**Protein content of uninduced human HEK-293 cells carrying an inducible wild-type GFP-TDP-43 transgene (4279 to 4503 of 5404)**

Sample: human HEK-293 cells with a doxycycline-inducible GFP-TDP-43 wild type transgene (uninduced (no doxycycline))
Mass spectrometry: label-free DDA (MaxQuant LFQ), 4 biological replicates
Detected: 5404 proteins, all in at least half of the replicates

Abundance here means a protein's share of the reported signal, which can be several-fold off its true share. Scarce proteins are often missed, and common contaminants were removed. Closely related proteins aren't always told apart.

POLR1F: 8.5 ppm; DAPK3: 8.5 ppm; IFT22: 8.5 ppm; SDF2: 8.5 ppm; FAM20B: 8.5 ppm, seen in 3 of 4; RABEPK: 8.5 ppm; PDLIM3: 8.4 ppm, seen in 3 of 4; CHMP2A: 8.4 ppm; DCP1B: 8.4 ppm; MECR: 8.4 ppm; BLTP3B: 8.4 ppm; GALNT3: 8.4 ppm; CDK5RAP2: 8.4 ppm; UBR1: 8.4 ppm; SENP1: 8.4 ppm; MANBAL: 8.4 ppm; ATP2B4: 8.4 ppm; EMB: 8.4 ppm; NR2F6: 8.4 ppm; MIB1: 8.3 ppm; PHKA2: 8.3 ppm; ACP2: 8.3 ppm; TMX4: 8.3 ppm, seen in 3 of 4; NRF1: 8.3 ppm, seen in 3 of 4.
STX16: 8.3 ppm; TOR1B: 8.3 ppm; VKORC1L1: 8.3 ppm; ULK3: 8.3 ppm; QDPR: 8.3 ppm; ZCCHC17: 8.3 ppm, seen in 3 of 4; TMEM263: 8.3 ppm; FOXO3: 8.3 ppm; FAM120B: 8.3 ppm; RNF220: 8.2 ppm; HDAC3: 8.2 ppm; LIN7A: 8.2 ppm; BRMS1L: 8.2 ppm; DNMBP: 8.2 ppm; ARHGAP8: 8.2 ppm, seen in 3 of 4; NFRKB: 8.2 ppm; MEAF6: 8.2 ppm; NXN: 8.2 ppm, seen in 3 of 4; COMMD6: 8.2 ppm; GLIPR2: 8.1 ppm; NOP9: 8.1 ppm; VEZT: 8.1 ppm; RCOR3: 8.1 ppm; CEP135: 8.1 ppm.
UNK: 8.1 ppm; CYP20A1: 8.1 ppm; CAMK2G: 8.1 ppm, seen in 2 of 4; SSX2IP: 8.1 ppm; ZNHIT3: 8.1 ppm; IRS2: 8.1 ppm; HEATR6: 8.1 ppm; PRKCH: 8.1 ppm; STK10: 8.1 ppm; PNISR: 8 ppm; MLLT1: 8 ppm, seen in 3 of 4; CRBN: 8 ppm; ARL2: 8 ppm; PLEKHA7: 8 ppm; FUCA1: 8 ppm; RAB5B: 8 ppm, seen in 3 of 4; TADA3: 8 ppm; TSPAN6: 8 ppm, seen in 3 of 4; METTL14: 8 ppm; D2HGDH: 8 ppm; C1orf52: 8 ppm; LENG8: 7.9 ppm; ZFP64: 7.9 ppm; NR2C2AP: 7.9 ppm.
SH3KBP1: 7.9 ppm; ASCC2: 7.9 ppm; RILPL1: 7.9 ppm; DHRS11: 7.9 ppm; SPAST: 7.9 ppm; MELK: 7.9 ppm; UBE2J1: 7.9 ppm; ATP2B3/ATP2B2: 7.9 ppm; DPH2: 7.9 ppm; SWAP70: 7.9 ppm; CDC25C: 7.9 ppm; DNAJC5: 7.8 ppm; TTI1: 7.8 ppm; PDE4DIP: 7.8 ppm; ITPK1: 7.8 ppm, seen in 2 of 4; NAXD: 7.8 ppm; HAUS2: 7.8 ppm; NDUFAF7: 7.8 ppm; DYRK1A: 7.8 ppm; PCYT2: 7.8 ppm; DPCD: 7.8 ppm; MTFP1: 7.8 ppm; CPNE8: 7.7 ppm; IRF2BPL: 7.7 ppm.
DNMT3A: 7.7 ppm; TCF25: 7.7 ppm; BAG4: 7.7 ppm; FHL3: 7.7 ppm; XPC: 7.7 ppm, seen in 3 of 4; OXSM: 7.7 ppm; MBOAT7: 7.7 ppm, seen in 3 of 4; ZCRB1: 7.6 ppm, seen in 3 of 4; TMEM192: 7.6 ppm, seen in 3 of 4; PPIP5K2: 7.6 ppm; SYF2: 7.6 ppm; HRAS: 7.6 ppm; AKAP17A: 7.6 ppm; IQCB1: 7.6 ppm; JAGN1: 7.6 ppm; MTG1: 7.6 ppm; ESS2: 7.6 ppm; SAP130: 7.6 ppm, seen in 2 of 4; AURKA: 7.6 ppm; WDR89: 7.6 ppm; CHD3: 7.6 ppm, seen in 3 of 4; RNF181: 7.6 ppm, seen in 2 of 4; MAP7D2: 7.6 ppm; F11R: 7.6 ppm.
TBC1D9B: 7.6 ppm; DTL: 7.6 ppm; CRELD2: 7.6 ppm; PIAS4: 7.6 ppm, seen in 3 of 4; SYNJ1: 7.6 ppm, seen in 3 of 4; ENPP4: 7.6 ppm, seen in 3 of 4; KBTBD7: 7.5 ppm; TSEN34: 7.5 ppm; STK3: 7.5 ppm; LRCH1: 7.5 ppm, seen in 3 of 4; VPS18: 7.5 ppm; TXNDC15: 7.5 ppm; NRCAM: 7.5 ppm; NOTCH2: 7.5 ppm; USP1: 7.5 ppm, seen in 3 of 4; RFLNB: 7.5 ppm; ACTR5: 7.5 ppm; ZNF512B: 7.4 ppm; ZDBF2: 7.4 ppm; NCK1: 7.4 ppm; MED16: 7.4 ppm; ZDHHC13: 7.4 ppm; TOMM6: 7.4 ppm, seen in 2 of 4; TAF7: 7.4 ppm.
RASA1: 7.4 ppm; RTN4IP1: 7.4 ppm, seen in 3 of 4; NR2C2: 7.4 ppm; GAN: 7.4 ppm; MIS12: 7.4 ppm; POLE2: 7.4 ppm, seen in 3 of 4; RREB1: 7.3 ppm; F8A1: 7.3 ppm; L3MBTL3: 7.3 ppm; NFIA: 7.3 ppm, seen in 3 of 4; CST3: 7.3 ppm; UBAC1: 7.3 ppm; JPH1: 7.3 ppm; CEP170B: 7.3 ppm; TTC9C: 7.3 ppm, seen in 3 of 4; TTC7B: 7.3 ppm; FAS: 7.3 ppm; SGPP1: 7.3 ppm; RBM15B: 7.3 ppm; FAIM: 7.3 ppm; SIKE1: 7.2 ppm; KIAA0930: 7.2 ppm, seen in 3 of 4; ATF7: 7.2 ppm; MID1: 7.2 ppm.
HOXA13: 7.2 ppm; SUPT7L: 7.2 ppm; GALT: 7.2 ppm; DTNBP1: 7.2 ppm, seen in 3 of 4; NECAP1: 7.2 ppm, seen in 3 of 4; CAMSAP3: 7.2 ppm; MUL1: 7.2 ppm; RAB33B: 7.1 ppm, seen in 3 of 4; JAK1: 7.1 ppm; PPFIBP1: 7.1 ppm; NDUFAF1: 7.1 ppm, seen in 3 of 4; BECN1: 7.1 ppm; TTC28: 7.1 ppm; INTS5: 7.1 ppm; NMT2: 7.1 ppm; CHD2: 7.1 ppm; ZNF507: 7.1 ppm; TAF2: 7.1 ppm; JTB: 7.1 ppm, seen in 2 of 4; NOVA2/NOVA1: 7.1 ppm; UNG: 7.1 ppm, seen in 3 of 4; TMT1B: 7.1 ppm; GUF1: 7 ppm; NRDE2: 7 ppm.
ANKRD39: 7 ppm, seen in 3 of 4; RBMX2: 7 ppm, seen in 3 of 4; ENDOD1: 7 ppm; UXT: 7 ppm, seen in 2 of 4; CNOT7: 7 ppm; WDR76: 7 ppm; SAP30: 7 ppm, seen in 3 of 4; WDR13: 7 ppm, seen in 3 of 4; ZNF503: 7 ppm; CASC3: 6.9 ppm; HTT: 6.9 ppm; INTS6: 6.9 ppm; DOCK4: 6.9 ppm; FAM118B: 6.9 ppm; SPINT2: 6.9 ppm, seen in 3 of 4; FSAF1: 6.9 ppm; LIPA: 6.9 ppm; LYPLAL1: 6.9 ppm; ANKS1A: 6.9 ppm; OFD1: 6.8 ppm; MYCBP2: 6.8 ppm; YEATS2: 6.8 ppm; FN3KRP: 6.8 ppm, seen in 3 of 4; CASP6: 6.8 ppm.
CEP41: 6.8 ppm; LRSAM1: 6.8 ppm; TLK2: 6.8 ppm, seen in 3 of 4; EYA3: 6.8 ppm; UCKL1: 6.8 ppm; HPCA/HPCAL1/NCALD: 6.8 ppm; MCAM: 6.8 ppm; NUMB: 6.8 ppm; HECTD3: 6.8 ppm.